# Mus musculus Bromodomain and WD repeat-containing protein 1 (Brwd1)

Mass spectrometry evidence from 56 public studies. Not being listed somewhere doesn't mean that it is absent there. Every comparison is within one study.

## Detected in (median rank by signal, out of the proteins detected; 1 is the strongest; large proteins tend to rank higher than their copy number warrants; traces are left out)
* urine: #350 of 580 (1 study)
* cortex: #820 of 2500 (1 study)
* cortical GFP-negative cells: #1400 of 3900 (2 studies, 1000 to 1700)
* testis: #2400 of 8900 (2 studies, 550 to 4200)
* spermatocytes: #2900 of 7000 (1 study)
* round spermatids: #3100 of 7000 (1 study)
* spermatogonia: #3200 of 7300 (1 study)
* embryonic fibroblasts: #3400 of 7100 (2 studies, 1500 to 5300)
* embryonic stem cells: #3400 of 6400 (11 studies, middle half 2900 to 3500)
* NIH-3T3 cells: #3300 of 5700 (3 studies, 2300 to 4400)
* mIMCD-3 cells: #3200 of 5100 (2 studies, 3100 to 3200)
* CGR8 cells: #3600 of 6000 (1 study)
* mini-oocytes: #3700 of 6000 (1 study)
* thymus: #5000 of 8000 (1 study)
* bone marrow-derived macrophages: #4900 of 7800 (1 study)
* MIN6 cells: #5600 of 8300 (1 study)
* brain: #5800 of 8300 (1 study)

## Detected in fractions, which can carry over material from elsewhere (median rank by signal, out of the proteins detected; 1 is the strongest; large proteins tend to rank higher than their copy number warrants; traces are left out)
* embryonic stem cells, mitotic chromosomes: #270 of 3100 (1 study)
* forebrain excitatory neurons, nucleus: #430 of 2100 (1 study)
* kidney, nuclear extract: #1100 of 7200 (1 study)
* embryonic stem cells, chromatin: #1000 of 6100 (2 studies, 560 to 1500)
* lung, nuclear extract: #1500 of 7400 (1 study)
* liver, nuclear extract: #1600 of 6500 (1 study)

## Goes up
* splenic follicular B cells from mice, sorted and activated in culture with anti-IgM and IL-4 for 24 h | Myc knockout vs control | 1.9x (n=3)
* EpCAM+ colonic epithelial cells sorted from distal colon of C57BL/6 mice | wild-type C. rodentium-attached cells (6 dpi) vs uninfected | 1.3x (n=3)
* chromatin purified by SPACE from 46C mouse embryonic stem cells | 2i + LIF medium vs serum + LIF medium | 2.1x (n=2)
* 46C mouse embryonic stem cells | 2i + LIF medium vs serum + LIF medium | 1.7x (n=2)
* primary hepatocytes isolated from mouse liver, cultured | Lrrc58 siRNA B vs scramble siRNA | 1.3x (n=5)
* cultured primary mouse mast cells | IL-4 vs untreated | 2.3x (n=4)
* cultured primary mouse mast cells | IgE and IL-4 vs untreated | 2.5x (n=4)
* cultured primary mouse mast cells | IL-4 and IL-33 vs untreated | 2x (n=4)
* cultured primary mouse mast cells | IgE, IL-4 and IL-33 vs untreated | 1.8x (n=4)
* oocyte-like cells (mini-oocytes) induced in culture from mouse embryonic stem cells vs fully grown oocytes collected from ovaries of mice | 4F mini-oocytes (day 21) vs in vivo fully grown oocytes | 1.5x (n=3)

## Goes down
* primary B cells from mouse lymph nodes | activated vs naive | 2x (n=3)
* CD19+ B cells sorted from lymph nodes of adult C57BL/6 mice | LPS and IL-4 (24 h) vs naive | 2.2x (n=3)
* B cells purified from lymph nodes of adult C57BL/6 mice | anti-CD40 (40 h) vs naive | 5.5x (n=3)
* B cells purified from lymph nodes of adult C57BL/6 mice | anti-CD40 + IL-4 (40 h) vs naive | 8.7x (n=3)
* B cells purified from lymph nodes of adult C57BL/6 mice | anti-IgM (40 h) vs naive | 9.9x (n=3)
* B cells purified from lymph nodes of adult C57BL/6 mice | anti-IgM + anti-CD40 (40 h) vs naive | 6.8x (n=3); this study has 2 more such comparisons
* primary cortical neurons cultured from E16.5 C57BL/6 mouse embryos | NMDA-induced chemical LTD vs untreated | 1.3x (n=4)
* mouse embryonic stem cells (E14TG2a) differentiated towards epiblast-like cells | 48 h of epiblast-like cell induction vs untreated | 3.5x (n=4)
* mouse embryonic stem cells (E14TG2a) differentiated towards epiblast-like cells | 72 h of epiblast-like cell induction vs untreated | 4.7x (n=4)
* mouse E14Tg2a embryonic stem cells | serum/LIF steady state vs 2iL ground state | 1.9x (n=3)
* mouse E14Tg2a embryonic stem cells | epiblast-like stem cells (72 h) vs 2iL ground state | 2.1x (n=3)
* mouse E14Tg2a embryonic stem cells | 2iL to serum/LIF for 3 days vs 2iL | 1.5x (n=3)
* mouse E14Tg2a embryonic stem cells | CHIR99021 only (PD0325901 withdrawn) for 1 day vs 2iL | 1.7x (n=3)
* mouse E14Tg2a embryonic stem cells | CHIR99021 only (PD0325901 withdrawn) for 3 days vs 2iL | 2.1x (n=3)
* mouse EPP2 pancreatic cancer cells with doxycycline-induced Cas9 | Elp3 knockout vs control, both with 50 nM rapamycin | 1.6x (n=5)
* mouse embryonic stem cell-derived gastruloids | 48 h vs 0 h | 2.6x (n=3)
* mouse embryonic stem cell-derived gastruloids | 72 h vs 0 h | 3x (n=3)
* mouse embryonic stem cell-derived gastruloids | 96 h vs 0 h | 2.4x (n=3)
* mouse embryonic stem cell-derived gastruloids | 120 h vs 0 h | 2.5x (n=3)

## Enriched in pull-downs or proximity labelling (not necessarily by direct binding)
* mitotic lysate pellet of metaphase-arrested mouse E14Tg2a embryonic stem cells | flow-sorted mitotic chromosomes vs mitotic lysate pellet | 8x (n=3)
* EU-RNA click-chemistry pull-downs from mouse embryonic stem cells | EU-labelled vs no-EU control, 6 h of NANOG degradation | quantified only in EU 6 h (n=3)
* immunoprecipitations from nuclear extracts of mouse E14 embryonic stem cells | anti-JARID2 IP vs IgG control IP | quantified only in JARID2 WT (n=3)

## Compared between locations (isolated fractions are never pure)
* Mus musculus | GFP-positive interneurons vs GFP-negative cells, both sham | 2.5x lower (n=6)
* Mus musculus nuclear extract | kidney vs liver, ZT7 | 2.9x higher (n=3)

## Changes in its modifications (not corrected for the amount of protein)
* S1590 phosphorylation (Q921C3): ULK1/ULK2 double knockout mouse embryonic fibroblasts | HBSS starvation (1 h) vs fed DMEM, in ULK1-re-expressing cells | 1.6x lower (n=5)
* S1682 phosphorylation (Q921C3): mouse Ba/F3 pro-B cells expressing JAK2 | EPO vs untreated, wild-type JAK2 | 2.8x lower (n=4)
* S1682 phosphorylation (Q921C3): mouse Ba/F3 pro-B cells expressing JAK2 | ruxolitinib and EPO vs EPO alone, wild-type JAK2 | 1.8x higher (n=4)
* S1682 phosphorylation (Q921C3): mouse Ba/F3 cells expressing FLT3-ITD with the insertion in the juxtamembrane domain | quizartinib (24 h) vs untreated | 2x lower (n=4)
* S1682 phosphorylation (Q921C3): mouse embryonic stem cells (E14TG2a) differentiated towards epiblast-like cells | 72 h of epiblast-like cell induction vs untreated | 2.3x lower (n=4)
* S1682 phosphorylation (Q921C3): quiescent primary lung fibroblasts from mice, grown to confluence in culture | 450 mOsm/l medium vs 350 mOsm/l control, both at 37 °C | 1.4x lower (n=2)
* S1686 phosphorylation (Q921C3): mouse 3T3-L1 adipocytes differentiated in culture | dexamethasone vs untreated, both insulin-stimulated | 2.1x higher (n=4)
* S1686 phosphorylation (Q921C3): mouse Ba/F3 pro-B cells expressing JAK2 | EPO vs untreated, wild-type JAK2 | 1.5x lower (n=4)
* S1686 phosphorylation (Q921C3): mouse Ba/F3 pro-B cells expressing JAK2 | ruxolitinib and EPO vs EPO alone, wild-type JAK2 | 2.1x higher (n=4)
* S1686 phosphorylation (Q921C3): mouse Ba/F3 cells expressing FLT3-ITD with the insertion in the juxtamembrane domain | quizartinib (24 h) vs untreated | 3.1x lower (n=4)
* S1686 phosphorylation (Q921C3): mouse embryonic stem cells (E14TG2a) differentiated towards epiblast-like cells | 72 h of epiblast-like cell induction vs untreated | 2.3x lower (n=4)
* S1689 phosphorylation (Q921C3): mouse Ba/F3 cells expressing FLT3-ITD with the insertion in the juxtamembrane domain | quizartinib (24 h) vs untreated | 3.5x lower (n=4)
* S1689 phosphorylation (Q921C3): mouse embryonic stem cells (E14TG2a) differentiated towards epiblast-like cells | 72 h of epiblast-like cell induction vs untreated | 2.3x lower (n=4)
* S1714 and/or S1716 phosphorylation (Q921C3): mouse embryonic stem cells (E14TG2a) differentiated towards epiblast-like cells | 72 h of epiblast-like cell induction vs untreated | 2.5x lower (n=4)
* S1718 phosphorylation (Q921C3): mouse embryonic stem cells (E14TG2a) differentiated towards epiblast-like cells | 72 h of epiblast-like cell induction vs untreated | 2.4x lower (n=4)
* S1751 phosphorylation (Q921C3): mouse Ba/F3 pro-B cells expressing JAK2 | EPO vs untreated, wild-type JAK2 | 2.6x lower (n=4)
* S1751 and/or S1752 phosphorylation (Q921C3): mouse Ba/F3 cells expressing FLT3-ITD with the insertion in the juxtamembrane domain | quizartinib (24 h) vs untreated | 2.2x lower (n=4)
* S1752 phosphorylation (Q921C3): mouse Ba/F3 pro-B cells expressing JAK2 | EPO vs untreated, wild-type JAK2 | 2.6x lower (n=4)
* S1756 phosphorylation (Q921C3): quiescent primary lung fibroblasts from mice, grown to confluence in culture | 450 mOsm/l medium vs 350 mOsm/l control, both at 37 °C | 2.3x lower (n=2)
* S1782 phosphorylation (Q921C3): mouse Ba/F3 pro-B cells expressing JAK2 V617F | Ybx1 shRNA knockdown vs non-targeting shRNA | 1.6x higher (n=4)
* S1782 phosphorylation (Q921C3): mouse embryonic stem cells (E14TG2a) differentiated towards epiblast-like cells | 72 h of epiblast-like cell induction vs untreated | 4.4x lower (n=4)
* S1784 phosphorylation (Q921C3): mouse embryonic stem cells (E14TG2a) differentiated towards epiblast-like cells | 72 h of epiblast-like cell induction vs untreated | 2.7x lower (n=4)
* S1784 phosphorylation (E9Q2N1): mouse embryonic stem cells grown in SILAC medium | etoposide (0.5 µM, 4 h) vs untreated | 1.6x higher (n=2)
* S1789 phosphorylation (Q921C3): mouse embryonic stem cells (E14TG2a) differentiated towards epiblast-like cells | 72 h of epiblast-like cell induction vs untreated | 2.7x lower (n=4)
* S1789 phosphorylation (E9Q2N1): mouse embryonic stem cells grown in SILAC medium | etoposide (0.5 µM, 4 h) vs untreated | 2.1x higher (n=2)
* S1810 phosphorylation (Q921C3): mouse Ba/F3 pro-B cells expressing JAK2 | JAK2 V617F vs wild-type JAK2, both untreated | 2.2x higher (n=4)
* S1810 phosphorylation (Q921C3): mouse Ba/F3 pro-B cells expressing JAK2 | EPO vs untreated, wild-type JAK2 | 1.8x higher (n=4)
* S1810 phosphorylation (Q921C3): mouse embryonic stem cells (E14TG2a) differentiated towards epiblast-like cells | 72 h of epiblast-like cell induction vs untreated | 2x lower (n=4)
* S1812 phosphorylation (Q921C3): mouse Ba/F3 pro-B cells expressing JAK2 | JAK2 V617F vs wild-type JAK2, both untreated | 1.8x higher (n=4)
* S1812 phosphorylation (Q921C3): mouse Ba/F3 pro-B cells expressing JAK2 | ruxolitinib and EPO vs EPO alone, wild-type JAK2 | 1.8x higher (n=4)
* S1812 phosphorylation (Q921C3): mouse embryonic stem cells (E14TG2a) differentiated towards epiblast-like cells | 72 h of epiblast-like cell induction vs untreated | 2.1x lower (n=4)
* S1812 phosphorylation (Q921C3): Erk1-knockout, Erk2-null mouse embryonic stem cells expressing analogue-sensitive Erk2 Q103A and inducible cRAF-ErT2 | 4OHT induction of cRAF-ErT2 (2 h) vs non-induced, both with DMSO | 1.4x lower (n=3)
* S1830 phosphorylation (Q921C3): mouse 3T3-L1 adipocytes differentiated in culture | dexamethasone vs untreated, both unstimulated | 1.7x higher (n=4)
* S1830 phosphorylation (Q921C3): mouse Ba/F3 pro-B cells expressing JAK2 V617F | Ybx1 shRNA knockdown vs non-targeting shRNA | 1.5x lower (n=4)
* S1830 phosphorylation (Q921C3): mouse NMuMG mammary epithelial cells stably expressing the indicated construct | Fgfr2 lacking exon 18 fused to Bicc1 vs full-length Fgfr2 fused to Bicc1 | 1.7x lower (n=3)
* S1847 phosphorylation (Q921C3): mouse 3T3-L1 adipocytes differentiated in culture | dexamethasone vs untreated, both insulin-stimulated | 3.3x higher (n=4)
* S1847 phosphorylation (Q921C3): mouse 3T3-L1 adipocytes differentiated in culture | dexamethasone vs untreated, both unstimulated | 3x higher (n=4)
* S1847 phosphorylation (UID157262): mouse IB10 embryonic stem cells | 0.1 Gy X-rays vs unirradiated, 0.5 h after irradiation | 2.2x lower (n=6)
* S1851 phosphorylation (Q921C3): mouse 3T3-L1 adipocytes differentiated in culture | dexamethasone vs untreated, both insulin-stimulated | 3.1x higher (n=4)
* S1851 phosphorylation (Q921C3): mouse 3T3-L1 adipocytes differentiated in culture | dexamethasone vs untreated, both unstimulated | 2.9x higher (n=4)
* S1851 phosphorylation (UID157263): mouse IB10 embryonic stem cells | 0.1 Gy X-rays vs unirradiated, 0.5 h after irradiation | 2.2x lower (n=6)
* S1857 phosphorylation (Q921C3): mouse Ba/F3 pro-B cells expressing JAK2 | JAK2 V617F vs wild-type JAK2, both untreated | 8.5x higher (n=4)
* S1857 phosphorylation (Q921C3): cortex of 4-6 week-old mice | TrkC D240A;D242A knock-in vs wild type | 1.4x lower (n=4)
* S1857 phosphorylation (Q921C3): mouse embryonic stem cells (E14TG2a) differentiated towards epiblast-like cells | 72 h of epiblast-like cell induction vs untreated | 5.4x lower (n=4)
* S1857 phosphorylation (Q921C3): cultured hippocampal neurons from mouse embryos (DIV21) | high KCl (56 mM, 5 min) vs low KCl (5.6 mM, 5 min) | 1.6x higher (n=4)
* S1857 phosphorylation (Q921C3): quiescent primary lung fibroblasts from mice, grown to confluence in culture | 450 mOsm/l medium vs 350 mOsm/l control, both at 37 °C | 1.6x lower (n=2)
* S1857 phosphorylation (Q921C3): quiescent primary lung fibroblasts from mice, grown to confluence in culture | 32 °C vs 37 °C, both in 350 mOsm/l medium | 1.4x higher (n=2)
* S1889 phosphorylation (Q921C3): Erk1-knockout, Erk2-null mouse embryonic stem cells expressing analogue-sensitive Erk2 Q103A and inducible cRAF-ErT2 | 4OHT induction of cRAF-ErT2 (2 h) vs non-induced, both with DMSO | 2.6x higher (n=3)
* S1889 phosphorylation (Q921C3): Erk1-knockout, Erk2-null mouse embryonic stem cells expressing analogue-sensitive Erk2 Q103A and inducible cRAF-ErT2 | 1-NM-PP1 vs DMSO pretreatment, both with 4OHT induction | 2.3x lower (n=3)
* S1889 and/or S1890 phosphorylation (Q921C3): mouse Ba/F3 pro-B cells expressing JAK2 | JAK2 V617F vs wild-type JAK2, both untreated | quantified only in WT untreated (n=4)
* S1889 and/or S1890 phosphorylation (Q921C3): mouse Ba/F3 pro-B cells expressing JAK2 | EPO vs untreated, wild-type JAK2 | 3x higher (n=4)
* S1890 phosphorylation (Q921C3): Erk1-knockout, Erk2-null mouse embryonic stem cells expressing analogue-sensitive Erk2 Q103A and inducible cRAF-ErT2 | 1-NM-PP1 vs DMSO pretreatment, both with 4OHT induction | 1.4x higher (n=3)
* S1894 phosphorylation (Q921C3): Erk1-knockout, Erk2-null mouse embryonic stem cells expressing analogue-sensitive Erk2 Q103A and inducible cRAF-ErT2 | 4OHT induction of cRAF-ErT2 (2 h) vs non-induced, both with DMSO | 2.6x higher (n=3)
* S1894 phosphorylation (Q921C3): Erk1-knockout, Erk2-null mouse embryonic stem cells expressing analogue-sensitive Erk2 Q103A and inducible cRAF-ErT2 | 1-NM-PP1 vs DMSO pretreatment, both with 4OHT induction | 2.3x lower (n=3)
* S1927 phosphorylation (Q921C3): mouse 3T3-L1 adipocytes differentiated in culture | dexamethasone vs untreated, both insulin-stimulated | 2.2x higher (n=4)
* S2141 phosphorylation (Q921C3): mouse Ba/F3 pro-B cells expressing JAK2 | JAK2 V617F vs wild-type JAK2, both untreated | 2.2x lower (n=4)
* S418 phosphorylation (Q921C3): ULK1/ULK2 double knockout mouse embryonic fibroblasts | HBSS starvation (1 h) vs fed DMEM, in ULK1-re-expressing cells | 1.8x higher (n=5)
* S697 phosphorylation (Q921C3): 3T3-L1 adipocytes differentiated in culture from fibroblasts | BCNU and auranofin (2 h) vs untreated, both without insulin | 2.3x higher (n=4)
* S697 phosphorylation (Q921C3): 3T3-L1 adipocytes differentiated in culture from fibroblasts | insulin stimulation vs no insulin, both untreated | 3.1x higher (n=4)
* S697 phosphorylation (Q921C3): mouse 3T3-L1 adipocytes differentiated in culture | insulin (100 nM, 10 min) vs no insulin, in control cells | 2.3x higher (n=6)
* S697 phosphorylation (Q921C3): mouse 3T3-L1 adipocytes differentiated in culture | insulin (100 nM, 10 min) vs no insulin, in dexamethasone-treated cells | 2.3x higher (n=4)
* S697 phosphorylation (Q921C3): mouse 3T3-L1 adipocytes differentiated in culture | insulin (100 nM, 10 min) vs no insulin, in MPQ-treated cells | 2.4x higher (n=4)
* S697 phosphorylation (Q921C3): mouse 3T3-L1 adipocytes differentiated in culture | chronic insulin vs untreated, both insulin-stimulated | 4.2x lower (n=4)
* S697 phosphorylation (Q921C3): ULK1/ULK2 double knockout mouse embryonic fibroblasts | HBSS starvation (1 h) vs fed DMEM, in ULK1-re-expressing cells | 1.6x lower (n=5)
* S697 phosphorylation (Q921C3): mouse embryonic stem cells (E14TG2a) differentiated towards epiblast-like cells | 72 h of epiblast-like cell induction vs untreated | 2.7x lower (n=4)
* S697 phosphorylation (Q921C3): muscle bundles of mice | compound 258 (30 min) vs vehicle (30 min) | 2.2x higher (n=5)
* T1853 phosphorylation (Q921C3): mouse 3T3-L1 adipocytes differentiated in culture | dexamethasone vs untreated, both insulin-stimulated | 3.6x higher (n=4)
* T1853 phosphorylation (Q921C3): mouse 3T3-L1 adipocytes differentiated in culture | dexamethasone vs untreated, both unstimulated | 2.5x higher (n=4)
* T1853 phosphorylation (Q921C3): mouse Ba/F3 pro-B cells expressing JAK2 | JAK2 V617F vs wild-type JAK2, both untreated | quantified only in V617F untreated (n=4)
* T1853 phosphorylation (Q921C3): mouse Ba/F3 pro-B cells expressing JAK2 V617F | Ybx1 shRNA knockdown vs non-targeting shRNA | 1.7x lower (n=4)
* T1926 phosphorylation (Q921C3): mouse 3T3-L1 adipocytes differentiated in culture | dexamethasone vs untreated, both unstimulated | 2.3x higher (n=4)
* T2151 and/or S2153 phosphorylation (Q921C3): mouse Ba/F3 cells expressing FLT3-ITD with the insertion in the juxtamembrane domain | quizartinib (24 h) vs untreated | 1.8x lower (n=4)